== galE UDP-glucose 4-epimerase in Escherichia coli ==

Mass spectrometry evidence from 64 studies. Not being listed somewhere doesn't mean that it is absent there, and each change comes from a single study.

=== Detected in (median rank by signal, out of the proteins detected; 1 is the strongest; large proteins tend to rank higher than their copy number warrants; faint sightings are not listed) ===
cultured cells (Escherichia coli with Escherichia virus T7)  #580 of 2700 (1 study)
adhered cells  #380 of 1000 (1 study)
cultured cells  #570 of 1800 (56 studies, middle half 400 to 730)
cultured cells (Escherichia coli with Eggerthella lenta)  #540 of 1300 (1 study)
biofilm  #850 of 2100 (2 studies, 640 to 1100)
cultured cells (Escherichia coli with Escherichia phage hildybeyeler)  #920 of 2400 (1 study)

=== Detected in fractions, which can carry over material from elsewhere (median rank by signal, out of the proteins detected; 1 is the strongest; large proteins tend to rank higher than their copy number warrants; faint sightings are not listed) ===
culture medium (Escherichia phage lambda with Escherichia coli)  #85 of 1500 (1 study)
cultured cells, insoluble fraction  #280 of 1100 (1 study)

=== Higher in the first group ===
Escherichia coli K-12 MG1655 cells grown in MOPS glucose minimal medium; aerobic vs anaerobic growth, wild type: 1.7× (n=3)
engineered formatotrophic Escherichia coli K4 strains carrying the mevalonate pathway plasmid; evolved K4Me2 vs K4e parental strain, during mevalonate production: 2.5× (n=4)
engineered formatotrophic Escherichia coli K4 strains; evolved K4Me2 vs K4e parental strain: 1.5× (n=3)
human SNU-C5 colorectal cancer cells; EPEC-0 infection (2 h) vs uninfected: 3.2× (n=2)
human SNU-C5 colorectal cancer cells; EPEC-1 infection (2 h) vs uninfected: 15× (n=2)
human SNU-C5 colorectal cancer cells; EPEC-2 infection (2 h) vs uninfected: 12× (n=2)
human SNU-C5 colorectal cancer cells; EPEC-1 TirAA infection (2 h) vs uninfected: 18× (n=2)

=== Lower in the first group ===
Escherichia coli MG1655 cells grown in LB; dnaKJ deletion vs wild type: 1.8× (n=2)
Escherichia coli K-12 cells growing in LB; 90 min outgrowth vs stationary phase (0 min): 1.6× (n=2)
Escherichia coli K-12 MG1655 cells grown in Gutnick minimal medium and nitrogen-starved for 24 h; hfq deletion vs wild type: 1.4× (n=3)
Escherichia coli ATCC 25922 grown to early stationary phase in Mueller-Hinton broth; nitroxoline-resistant mutant M10 vs wild type: 2× (n=4)
engineered E. coli strain MX203 cultures; 0.5 mM IPTG vs no IPTG, phaB plasmid: 3.1× (n=3)